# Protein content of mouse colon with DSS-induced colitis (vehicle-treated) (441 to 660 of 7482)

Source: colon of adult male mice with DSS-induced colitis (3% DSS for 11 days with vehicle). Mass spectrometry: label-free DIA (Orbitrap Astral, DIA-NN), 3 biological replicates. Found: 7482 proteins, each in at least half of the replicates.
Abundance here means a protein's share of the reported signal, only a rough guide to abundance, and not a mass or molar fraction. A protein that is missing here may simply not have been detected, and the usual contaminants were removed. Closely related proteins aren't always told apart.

rank	gene name	description	abundance (%)
441	Serpina1c	Serine (or cysteine) peptidase inhibitor, clade A, member 1C	0.035
442	Uqcrfs1	Cytochrome b-c1 complex subunit Rieske, mitochondrial	0.035
443	Naca	Nascent polypeptide-associated complex subunit alpha, muscle-specific form	0.035
444	Spr	Sepiapterin reductase	0.035
445	Eif6	Eukaryotic translation initiation factor 6	0.035
446	Apoa4	Apolipoprotein A-IV	0.035
447	Krt7	Keratin, type II cytoskeletal 7	0.035
448	Rpl8	Large ribosomal subunit protein uL2	0.035
449	Fut8	Alpha-(1,6)-fucosyltransferase	0.035
450	Fkbp1a	Peptidyl-prolyl cis-trans isomerase FKBP1A	0.035
451	Rpl21	Large ribosomal subunit protein eL21	0.035
452	Hsd17b10	17beta-hydroxysteroid dehydrogenase type 10/short chain L-3-hydroxyacyl-CoA dehydrogenase	0.034
453	Cyb5a	Cytochrome b5	0.034
454	Plgrkt	Plasminogen receptor (KT)	0.034
455	Hadha	Trifunctional enzyme subunit alpha, mitochondrial	0.034
456	Tpd52	Tumor protein D52	0.034
457	Lmnb1	Lamin-B1	0.034
458	Phb1	Prohibitin 1	0.034
459	Hnrnpa1	Heterogeneous nuclear ribonucleoprotein A1	0.034
460	Cct3	T-complex protein 1 subunit gamma	0.034
461	Tmed10	Transmembrane emp24 domain-containing protein 10	0.034
462	Ugp2	UTP--glucose-1-phosphate uridylyltransferase	0.034
463	Glud1	Glutamate dehydrogenase 1, mitochondrial	0.034
464	Ywhab	14-3-3 protein beta/alpha	0.034
465	Rpl22	Large ribosomal subunit protein eL22	0.034
466	Dlat	Dihydrolipoyllysine-residue acetyltransferase component of pyruvate dehydrogenase complex, mitochondrial	0.034
467	Psmb2	Proteasome subunit beta type-2	0.033
468	Rab5c	Ras-related protein Rab-5C	0.033
469	Rpn2	Dolichyl-diphosphooligosaccharide--protein glycosyltransferase subunit 2	0.033
470	Gnai2	Guanine nucleotide-binding protein G(i) subunit alpha-2	0.033
471	Chil3	Chitinase-like protein 3	0.033
472	Lamb2	Laminin subunit beta-2	0.033
473	Cct6a	T-complex protein 1 subunit zeta	0.033
474	Ahcy	Adenosylhomocysteinase	0.033
475	Pld1	Phospholipase	0.033
476	Flnc	Filamin-C	0.033
477	Pdlim3	PDZ and LIM domain protein 3	0.033
478	Psma5	Proteasome subunit alpha type-5	0.033
479	Esyt1	Extended synaptotagmin-1	0.033
480	Pmm2	Phosphomannomutase 2	0.033
481	Cstb	Cystatin-B	0.033
482	Akr1b1	Aldo-keto reductase family 1 member B1	0.033
483	Ybx1	Y-box-binding protein 1	0.033
484	Ube2v2	Ubiquitin-conjugating enzyme E2 variant 2	0.033
485	Golm1	Golgi membrane protein 1	0.033
486	Calu	Calumenin	0.032
487	Afg2a	ATPase family gene 2 protein homolog A	0.032
488	Ppa1	Inorganic pyrophosphatase	0.032
489	Sec23b	Protein transport protein Sec23B	0.032
490	Itih4	Inter alpha-trypsin inhibitor, heavy chain 4	0.032
491	Lpp	Lipoma-preferred partner homolog	0.032
492	Mapk13	Mitogen-activated protein kinase 13	0.032
493	Tuba3a	Tubulin alpha-3 chain	0.032
494	Cct8	T-complex protein 1 subunit theta	0.032
495	Cd9	CD9 antigen	0.032
496	Rpl27	Large ribosomal subunit protein eL27	0.032
497	Etfb	Electron transfer flavoprotein subunit beta	0.032
498	Ahsg	Alpha-2-HS-glycoprotein	0.032
499	Vapb	Vesicle-associated membrane protein-associated protein B	0.032
500	Anp32b	Acidic leucine-rich nuclear phosphoprotein 32 family member B	0.032
501	Psme2	Proteasome activator complex subunit 2	0.031
502	Sptbn1	Spectrin beta chain, non-erythrocytic 1	0.031
503	Agk	Acylglycerol kinase, mitochondrial	0.031
504	Cct2	T-complex protein 1 subunit beta	0.031
505	S100a10	Protein S100-A10	0.031
506	Cct7	T-complex protein 1 subunit eta	0.031
507	Tsnax	Translin-associated protein X	0.031
508	Fgb	Fibrinogen beta chain	0.031
509	Ak2	Adenylate kinase 2, mitochondrial	0.031
510	Hmgcs2	Hydroxymethylglutaryl-CoA synthase, mitochondrial	0.031
511	Rpl18	Large ribosomal subunit protein eL18	0.031
512	Srsf1	Serine/arginine-rich splicing factor 1	0.031
513	Muc13	Mucin-13	0.031
514	Akr1a1	Aldo-keto reductase family 1 member A1	0.031
515	Qdpr	Dihydropteridine reductase	0.031
516	Gng12	Guanine nucleotide-binding protein G(I)/G(S)/G(O) subunit gamma-12	0.031
517	Ctsc	Dipeptidyl peptidase 1	0.031
518	Actr2	Actin-related protein 2	0.031
519	Nlrx1	NLR family member X1	0.03
520	Arpc2	Actin-related protein 2/3 complex subunit 2	0.03
521	Prdx3	Thioredoxin-dependent peroxide reductase, mitochondrial	0.03
522	Fus	RNA-binding protein FUS	0.03
523	C1qbp	Complement component 1 Q subcomponent-binding protein, mitochondrial	0.03
524	Sympk	Symplekin	0.03
525	Tspan8	Tetraspanin-8	0.03
526	Eno2	Gamma-enolase	0.03
527	Glo1	Lactoylglutathione lyase	0.03
528	Capg	capping protein (Actin filament), Gelsolin-like	0.03
529	Llgl2	LLGL scribble cell polarity complex component 2	0.03
530	Acly	ATP-citrate synthase	0.03
531	Anxa11	Annexin A11	0.03
532	Hadh	Hydroxyacyl-coenzyme A dehydrogenase, mitochondrial	0.03
533	Tm9sf2	Transmembrane 9 superfamily member 2	0.03
534	Myo7b	Unconventional myosin-VIIb	0.03
535	Ly75	Lymphocyte antigen 75	0.03
536	Sh3bgrl3	SH3 domain-binding glutamic acid-rich-like protein 3	0.03
537	Vdac2	Non-selective voltage-gated ion channel VDAC2	0.03
538	Psma1	Proteasome subunit alpha type-1	0.03
539	Sptan1	Spectrin alpha chain, non-erythrocytic 1	0.03
540	Ltf	Lactotransferrin	0.03
541	Gnas	Guanine nucleotide-binding protein G(s) subunit alpha isoforms XLas	0.029
542	Nap1l4	Nucleosome assembly protein 1-like 4	0.029
543	Psmb1	Proteasome subunit beta type-1	0.029
544	Ctsz	Cathepsin Z	0.029
545	Psmb10	Proteasome subunit beta type-10	0.029
546	Tufm	Elongation factor Tu, mitochondrial	0.029
547	Rpl38	Large ribosomal subunit protein eL38	0.029
548	Dock2	Dedicator of cytokinesis protein 2	0.029
549	Rpl15	Large ribosomal subunit protein eL15	0.029
550	Vwa5a	von Willebrand factor A domain-containing protein 5A	0.029
551	Prelp	Prolargin	0.029
552	Fabp4	Fatty acid-binding protein, adipocyte	0.029
553	Rpl34	Large ribosomal subunit protein eL34	0.029
554	Col18a1	Collagen alpha-1(XVIII) chain	0.028
555	Rtn4	Reticulon-4	0.028
556	Maoa	Amine oxidase [flavin-containing] A	0.028
557	Cox7c	Cytochrome c oxidase subunit 7C, mitochondrial	0.028
558	Cyb5r3	NADH-cytochrome b5 reductase 3	0.028
559	Cnn2	Calponin-2	0.028
560	Rpl35a	Large ribosomal subunit protein eL33	0.028
561	Rps8	Small ribosomal subunit protein eS8	0.028
562	Pdxdc1	Pyridoxal-dependent decarboxylase domain-containing protein 1	0.028
563	Serpina3n	Serine (or cysteine) peptidase inhibitor, clade A, member 3N	0.028
564	Rps27	Small ribosomal subunit protein eS27	0.028
565	Apoe	Apolipoprotein E	0.028
566	Vat1	Synaptic vesicle membrane protein VAT-1 homolog	0.028
567	Ap2a2	AP-2 complex subunit alpha-2	0.028
568	Abcc1	Multidrug resistance-associated protein 1	0.028
569	Cdc42	Cell division control protein 42 homolog	0.028
570	Cct5	T-complex protein 1 subunit epsilon	0.028
571	Cbr1	Carbonyl reductase [NADPH] 1	0.028
572	Gnb2	Guanine nucleotide-binding protein G(I)/G(S)/G(T) subunit beta-2	0.028
573	Cct4	T-complex protein 1 subunit delta	0.028
574	Col1a2	Collagen alpha-2(I) chain	0.027
575	Pzp	Pregnancy zone protein	0.027
576	Capza1	F-actin-capping protein subunit alpha	0.027
577	Rab1b	Ras-related protein Rab-1B	0.027
578	Sdhb	Succinate dehydrogenase [ubiquinone] iron-sulfur subunit, mitochondrial	0.027
579	Efhd2	EF hand domain containing 2	0.027
580	Ethe1	Persulfide dioxygenase ETHE1, mitochondrial	0.027
581	Hspa1l	Heat shock 70 kDa protein 1-like	0.027
582	Srsf3	Serine/arginine-rich splicing factor 3	0.027
583	Copg1	Coatomer subunit gamma-1	0.027
584	Psmb8	Proteasome subunit beta type-8	0.027
585	Atp5mj	ATP synthase F(0) complex subunit j, mitochondrial	0.027
586	Lamp2	Lysosome-associated membrane glycoprotein 2	0.027
587	Epb41l2	Band 4.1-like protein 2	0.027
588	Fabp5	Fatty acid-binding protein 5	0.027
589	Srsf6	Serine/arginine-rich splicing factor 6	0.027
590	Ganab	Neutral alpha-glucosidase AB	0.027
591	Tgm2	Protein-glutamine gamma-glutamyltransferase 2	0.027
592	Marcks	Myristoylated alanine-rich C-kinase substrate	0.026
593	Nfkb2	Nuclear factor NF-kappa-B p100 subunit	0.026
594	Ckap4	Cytoskeleton-associated protein 4	0.026
595	Pcbp2	Poly(rC)-binding protein 2	0.026
596	Hnrnpr	Heterogeneous nuclear ribonucleoprotein R	0.026
597	Mtpn	Myotrophin	0.026
598	Pnp	Purine nucleoside phosphorylase	0.026
599	Hspa1b	Heat shock 70 kDa protein 1B	0.026
600	Tmpo	Lamina-associated polypeptide 2, isoforms alpha/zeta	0.026
601	Psmb4	Proteasome subunit beta type-4	0.026
602	Rpl29	Large ribosomal subunit protein eL29	0.026
603	Hnrnpc	Heterogeneous nuclear ribonucleoproteins C1/C2	0.026
604	Suclg2	Succinate--CoA ligase [GDP-forming] subunit beta, mitochondrial	0.026
605	Stip1	Stress-induced-phosphoprotein 1	0.026
606	Gale	UDP-glucose 4-epimerase	0.026
607	Dld	Dihydrolipoyl dehydrogenase, mitochondrial	0.026
608	Cltb	Clathrin light chain B	0.026
609	Fh	Fumarate hydratase, mitochondrial	0.026
610	Eif4a2	Eukaryotic initiation factor 4A-II	0.026
611	Rnh1	Ribonuclease inhibitor	0.026
612	Atox1	Copper transport protein ATOX1	0.026
613	Eif3a	Eukaryotic translation initiation factor 3 subunit A	0.026
614	Nucb1	Nucleobindin-1	0.026
615	Wasf2	Actin-binding protein WASF2	0.026
616	Hnrnpl	Heterogeneous nuclear ribonucleoprotein L	0.026
617	Plg	Plasminogen	0.026
618	Dlst	Dihydrolipoyllysine-residue succinyltransferase component of 2-oxoglutarate dehydrogenase complex, mitochondrial	0.026
619	Fcgbp	Fc fragment of IgG binding protein	0.026
620	St13	Hsc70-interacting protein	0.025
621	Pdlim1	PDZ and LIM domain protein 1	0.025
622	Scgn	Secretagogin	0.025
623	Larp1	La-related protein 1	0.025
624	Bsg	Basigin	0.025
625	Fn1	Fibronectin	0.025
626	Gdi1	Rab GDP dissociation inhibitor alpha	0.025
627	Cdh1	Cadherin-1	0.025
628	Iars2	Isoleucine--tRNA ligase, mitochondrial	0.025
629	Saa1	Serum amyloid A-1 protein	0.025
630	Ptms	Parathymosin	0.025
631	Dpt	Dermatopontin	0.025
632	Sdha	Succinate dehydrogenase [ubiquinone] flavoprotein subunit, mitochondrial	0.025
633	Czib	CXXC motif containing zinc binding protein	0.025
634	Anxa8	Annexin A8	0.025
635	Akr1c13	Aldo-keto reductase family 1 member C13	0.025
636	Ctnna1	Catenin alpha-1	0.025
637	Rpl30	Large ribosomal subunit protein eL30	0.025
638	Lta4h	Leukotriene A-4 hydrolase	0.024
639	Cpne3	Copine-3	0.024
640	Atp5me	ATP synthase F(0) complex subunit e, mitochondrial	0.024
641	Txnrd1	Thioredoxin reductase 1, cytoplasmic	0.024
642	Sfn	14-3-3 protein sigma	0.024
643	Snrpd2	Small nuclear ribonucleoprotein Sm D2	0.024
644	Prkcsh	Glucosidase 2 subunit beta	0.024
645	Atic	Bifunctional purine biosynthesis protein ATIC	0.024
646	Pdcd2	Programmed cell death protein 2	0.024
647	Manf	Mesencephalic astrocyte-derived neurotrophic factor	0.024
648	Uqcrq	Cytochrome b-c1 complex subunit 8	0.024
649	Copa	Coatomer subunit alpha	0.024
650	Tgfbi	Transforming growth factor-beta-induced protein ig-h3	0.024
651	Kng1	Kininogen-1	0.024
652	Hyou1	Hypoxia up-regulated protein 1	0.024
653	Gne	Glucosamine (UDP-N-acetyl)-2-epimerase/N-acetylmannosamine kinase	0.024
654	Pi4k2a	Phosphatidylinositol 4-kinase type 2-alpha	0.024
655	Ugt1a7	UDP-glucuronosyltransferase 1A7	0.024
656	Rps26	Small ribosomal subunit protein eS26	0.024
657	Pabpc1	Polyadenylate-binding protein 1	0.024
658	Ctsb	Cathepsin B	0.023
659	Eif4e	Eukaryotic translation initiation factor 4E	0.023
660	Erp29	Endoplasmic reticulum resident protein 29	0.023